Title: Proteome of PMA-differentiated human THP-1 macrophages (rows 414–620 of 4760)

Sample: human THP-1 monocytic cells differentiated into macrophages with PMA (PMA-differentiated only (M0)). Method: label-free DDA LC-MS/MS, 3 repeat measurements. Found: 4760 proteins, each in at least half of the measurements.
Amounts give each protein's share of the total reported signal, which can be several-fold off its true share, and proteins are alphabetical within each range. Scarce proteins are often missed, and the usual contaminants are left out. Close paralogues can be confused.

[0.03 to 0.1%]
symbol	accession	protein name
ACAT1	P24752	Acetyl-CoA acetyltransferase, mitochondrial
ARHGAP1	Q07960	Rho GTPase-activating protein 1
ARL8B	Q9NVJ2	ADP-ribosylation factor-like protein 8B
ATP5F1C	P36542	ATP synthase F(1) complex subunit gamma, mitochondrial
ATP5PB	P24539	ATP synthase peripheral stalk subunit b, mitochondrial
CAMSAP1	Q5T5Y3	Calmodulin-regulated spectrin-associated protein 1
CAND1	Q86VP6	Cullin-associated NEDD8-dissociated protein 1
CAPN2	P17655	Calpain-2 catalytic subunit
CBX3	Q13185	Chromobox protein homolog 3
CDC37	Q16543	Hsp90 co-chaperone Cdc37
CDC42	P60953	Cell division control protein 42 homolog
CDV3	Q9UKY7	Protein CDV3 homolog
CLIC4	Q9Y696	Chloride intracellular channel protein 4
COPB1	P53618	Coatomer subunit beta
CORO1B	Q9BR76	Coronin-1B
CORO1C	Q9ULV4	Coronin-1C
CTSB	P07858	Cathepsin B
CTSD	P07339	Cathepsin D
CYFIP1	Q7L576	Cytoplasmic FMR1-interacting protein 1
DDOST	P39656	Dolichyl-diphosphooligosaccharide--protein glycosyltransferase 48 kDa subunit
DECR1	Q16698	2,4-dienoyl-CoA reductase [(3E)-enoyl-CoA-producing], mitochondrial
DIDO1	Q9BTC0	Death-inducer obliterator 1
DLD	P09622	Dihydrolipoyl dehydrogenase, mitochondrial
EIF2S1	P05198	Eukaryotic translation initiation factor 2 subunit 1
EIF2S2	P20042	Eukaryotic translation initiation factor 2 subunit 2
ERLIN2	O94905	Erlin-2
ESYT1	Q9BSJ8	Extended synaptotagmin-1
ESYT2	A0FGR8	Extended synaptotagmin-2
G3BP1	Q13283	Ras GTPase-activating protein-binding protein 1
GARS1	P41250	Glycine--tRNA ligase
GMFG	O60234	Glia maturation factor gamma
GRB2	P62993	Growth factor receptor-bound protein 2
HDLBP	Q00341	Vigilin
HSD17B4	P51659	Peroxisomal multifunctional enzyme type 2
IARS1	P41252	Isoleucine--tRNA ligase, cytoplasmic
ILF2	Q12905	Interleukin enhancer-binding factor 2
KHDRBS1	Q07666	KH domain-containing, RNA-binding, signal transduction-associated protein 1
LRCH3	Q96II8	DISP complex protein LRCH3
LRRC59	Q96AG4	Leucine-rich repeat-containing protein 59
MAPKAP1	Q9BPZ7	Target of rapamycin complex 2 subunit MAPKAP1
MAPRE1	Q15691	Microtubule-associated protein RP/EB family member 1
MCM4	P33991	DNA replication licensing factor MCM4
MCM6	Q14566	DNA replication licensing factor MCM6
MTDH	Q86UE4	Protein LYRIC
NAPRT	Q6XQN6	Nicotinate phosphoribosyltransferase
NNT	Q13423	NAD(P) transhydrogenase, mitochondrial
NUDC	Q9Y266	Nuclear migration protein nudC
PPP1CA	P62136	Serine/threonine-protein phosphatase PP1-alpha catalytic subunit
PRRC2C	Q9Y520	Protein PRRC2C
PSMA3	P25788	Proteasome subunit alpha type-3
PSMA6	P60900	Proteasome subunit alpha type-6
PSMB1	P20618	Proteasome subunit beta type-1
PSMC2	P35998	26S proteasome regulatory subunit 7
PTPN6	P29350	Tyrosine-protein phosphatase non-receptor type 6
PYCARD	Q9ULZ3	Apoptosis-associated speck-like protein containing a CARD
RALY	Q9UKM9	RNA-binding protein Raly
RAP1B	P61224	Ras-related protein Rap-1b
RBBP4	Q09028	Histone-binding protein RBBP4
RPL11	P62913	Large ribosomal subunit protein uL5
RPL35	P42766	Large ribosomal subunit protein uL29
RPL36	Q9Y3U8	Large ribosomal subunit protein eL36
RPLP1	P05386	Large ribosomal subunit protein P1
RPS15A	P62244	Small ribosomal subunit protein uS8
RPS23	P62266	Small ribosomal subunit protein uS12
RPS27	P42677	Small ribosomal subunit protein eS27
RPS28	P62857	Small ribosomal subunit protein eS28
RTN4	Q9NQC3	Reticulon-4
RUVBL2	Q9Y230	RuvB-like 2
SCP2	P22307	Sterol carrier protein 2
SERPINH1	P50454	Serpin H1
SF3A1	Q15459	Splicing factor 3A subunit 1
SOD2	P04179	Superoxide dismutase [Mn], mitochondrial
STK10	O94804	Serine/threonine-protein kinase 10
TBCA	O75347	Tubulin-specific chaperone A
TMPO	P42166	Lamina-associated polypeptide 2, isoform alpha
TMSB4X	P62328	Thymosin beta-4
TPD52L2	O43399	Tumor protein D54
U2AF2	P26368	Splicing factor U2AF 65 kDa subunit
UBE2N	P61088	Ubiquitin-conjugating enzyme E2 N
UBE2V1	Q13404	Ubiquitin-conjugating enzyme E2 variant 1
UQCRC1	P31930	Cytochrome b-c1 complex subunit 1, mitochondrial
UQCRC2	P22695	Cytochrome b-c1 complex subunit 2, mitochondrial
XPO1	O14980	Exportin-1
YWHAH	Q04917	14-3-3 protein eta

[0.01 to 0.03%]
gene name	accession	protein
ABRACL	Q9P1F3	Costars family protein ABRACL
ACADVL	P49748	Very long-chain specific acyl-CoA dehydrogenase, mitochondrial
ACO2	Q99798	Aconitate hydratase, mitochondrial
ALDH2	P05091	Aldehyde dehydrogenase, mitochondrial
ALYREF	Q86V81	THO complex subunit 4
AP2A1	O95782	AP-2 complex subunit alpha-1
AP2B1	P63010	AP-2 complex subunit beta
APRT	P07741	Adenine phosphoribosyltransferase
ARHGAP45	Q92619	Rho GTPase-activating protein 45
ARHGEF2	Q92974	Rho guanine nucleotide exchange factor 2
ATP5PD	O75947	ATP synthase peripheral stalk subunit d, mitochondrial
C1QBP	Q07021	Complement component 1 Q subcomponent-binding protein, mitochondrial
CALU	O43852	Calumenin
CAMK2D	Q13557	Calcium/calmodulin-dependent protein kinase type II subunit delta
CCAR2	Q8N163	Cell cycle and apoptosis regulator protein 2
CLTA	P09496	Clathrin light chain A
CNN2	Q99439	Calponin-2
CNPY3	Q9BT09	Protein canopy homolog 3
COX5B	P10606	Cytochrome c oxidase subunit 5B, mitochondrial
CPEB2	Q7Z5Q1	Cytoplasmic polyadenylation element-binding protein 2
CSE1L	P55060	Exportin-2
CYCS	P99999	Cytochrome c
CYRIB	Q9NUQ9	CYFIP-related Rac1 interactor B
DDB1	Q16531	DNA damage-binding protein 1
DDX1	Q92499	ATP-dependent RNA helicase DDX1
DNM1L	O00429	Dynamin-1-like protein
DOCK2	Q92608	Dedicator of cytokinesis protein 2
DOCK8	Q8NF50	Dedicator of cytokinesis protein 8
ECH1	Q13011	Delta(3,5)-Delta(2,4)-dienoyl-CoA isomerase, mitochondrial
EFTUD2	Q15029	116 kDa U5 small nuclear ribonucleoprotein component
EIF3C	Q99613	Eukaryotic translation initiation factor 3 subunit C
EIF3L	Q9Y262	Eukaryotic translation initiation factor 3 subunit L
ELAVL1	Q15717	ELAV-like protein 1
ELOC	Q15369	Elongin-C
EPB41L2	O43491	Band 4.1-like protein 2
ETF1	P62495	Eukaryotic peptide chain release factor subunit 1
ETFA	P13804	Electron transfer flavoprotein subunit alpha, mitochondrial
ETFB	P38117	Electron transfer flavoprotein subunit beta
FMNL1	O95466	Formin-like protein 1
GART	P22102	Trifunctional purine biosynthetic protein adenosine-3
GCN1	Q92616	Stalled ribosome sensor GCN1
GFPT1	Q06210	Glutamine--fructose-6-phosphate aminotransferase [isomerizing] 1
GNB1	P62873	Guanine nucleotide-binding protein G(I)/G(S)/G(T) subunit beta-1
GPX1	P07203	Glutathione peroxidase 1
GSR	P00390	Glutathione reductase, mitochondrial
GTF2I	P78347	General transcription factor II-I
HLA-A	P04439	HLA class I histocompatibility antigen, A alpha chain
HM13	Q8TCT9	Signal peptide peptidase
HMOX1	P09601	Heme oxygenase 1
HNRNPUL2	Q1KMD3	Heterogeneous nuclear ribonucleoprotein U-like protein 2
HSD17B12	Q53GQ0	Very-long-chain 3-oxoacyl-CoA reductase
IARS2	Q9NSE4	Isoleucine--tRNA ligase, mitochondrial
IDH1	O75874	Isocitrate dehydrogenase [NADP] cytoplasmic
INPP5D	Q92835	Phosphatidylinositol 3,4,5-trisphosphate 5-phosphatase 1
ITPR1	Q14643	Inositol 1,4,5-trisphosphate-gated calcium channel ITPR1
KARS1	Q15046	Lysine--tRNA ligase
KIF5B	P33176	Kinesin-1 heavy chain
LARS1	Q9P2J5	Leucine--tRNA ligase, cytoplasmic
LMAN2	Q12907	Vesicular integral-membrane protein VIP36
LTA4H	P09960	Leukotriene A-4 hydrolase
MAN2B1	O00754	Lysosomal alpha-mannosidase
MCM2	P49736	DNA replication licensing factor MCM2
MCM7	P33993	DNA replication licensing factor MCM7
MICAL1	Q8TDZ2	[F-actin]-monooxygenase MICAL1
MTPN	P58546	Myotrophin
MYO1F	O00160	Unconventional myosin-If
NAPA	P54920	Alpha-soluble NSF attachment protein
NIPBL	Q6KC79	Nipped-B-like protein
NPEPPS	P55786	Puromycin-sensitive aminopeptidase
NUCB2	P80303	Nucleobindin-2
PACSIN2	Q9UNF0	Protein kinase C and casein kinase substrate in neurons protein 2
PCM1	Q15154	Pericentriolar material 1 protein
PRDX4	Q13162	Peroxiredoxin-4
PRDX5	P30044	Peroxiredoxin-5, mitochondrial
PRMT1	Q99873	Protein arginine N-methyltransferase 1
PRMT5	O14744	Protein arginine N-methyltransferase 5
PRPF19	Q9UMS4	Pre-mRNA-processing factor 19
PRPF8	Q6P2Q9	Pre-mRNA-processing-splicing factor 8
PRRC2A	P48634	Protein PRRC2A
PSMA4	P25789	Proteasome subunit alpha type-4
PSMC1	P62191	26S proteasome regulatory subunit 4
PSMC3	P17980	26S proteasome regulatory subunit 6A
PSMC4	P43686	26S proteasome regulatory subunit 6B
PSMC5	P62195	26S proteasome regulatory subunit 8
PSMC6	P62333	26S proteasome regulatory subunit 10B
PSMD1	Q99460	26S proteasome non-ATPase regulatory subunit 1
PSMD11	O00231	26S proteasome non-ATPase regulatory subunit 11
PUF60	Q9UHX1	Poly(U)-binding-splicing factor PUF60
PYGL	P06737	Glycogen phosphorylase, liver form
QARS1	P47897	Glutamine--tRNA ligase
RAB2A	P61019	Ras-related protein Rab-2A
RAB5C	P51148	Ras-related protein Rab-5C
RANBP2	P49792	E3 SUMO-protein ligase RanBP2
RIGI	O95786	Antiviral innate immune response receptor RIG-I
RPL14	P50914	Large ribosomal subunit protein eL14
RPL21	P46778	Large ribosomal subunit protein eL21
RPL28	P46779	Large ribosomal subunit protein eL28
RPL29	P47914	Large ribosomal subunit protein eL29
RPL35A	P18077	Large ribosomal subunit protein eL33
RPL9	P32969	Large ribosomal subunit protein uL6
SF1	Q15637	Splicing factor 1
SNRPB	P14678	Small nuclear ribonucleoprotein-associated proteins B and B'
SNRPD3	P62318	Small nuclear ribonucleoprotein Sm D3
SPAG9	O60271	C-Jun-amino-terminal kinase-interacting protein 4
SQSTM1	Q13501	Sequestosome-1
SRP14	P37108	Signal recognition particle 14 kDa protein
SRRM2	Q9UQ35	Serine/arginine repetitive matrix protein 2
SRRT	Q9BXP5	Serrate RNA effector molecule homolog
SRSF6	Q13247	Serine/arginine-rich splicing factor 6
SSRP1	Q08945	FACT complex subunit SSRP1
STOML2	Q9UJZ1	Stomatin-like protein 2, mitochondrial
SUPT16H	Q9Y5B9	FACT complex subunit SPT16
THRAP3	Q9Y2W1	Thyroid hormone receptor-associated protein 3
TNPO1	Q92973	Transportin-1
TNS3	Q68CZ2	Tensin-3
TPR	P12270	Nucleoprotein TPR
TRIM25	Q14258	E3 ubiquitin/ISG15 ligase TRIM25
U2AF1	Q01081	Splicing factor U2AF 35 kDa subunit
UBAP2L	Q14157	Ubiquitin-associated protein 2-like
UGP2	Q16851	UTP--glucose-1-phosphate uridylyltransferase
USO1	O60763	General vesicular transport factor p115
VAPA	Q9P0L0	Vesicle-associated membrane protein-associated protein A
VPS35	Q96QK1	Vacuolar protein sorting-associated protein 35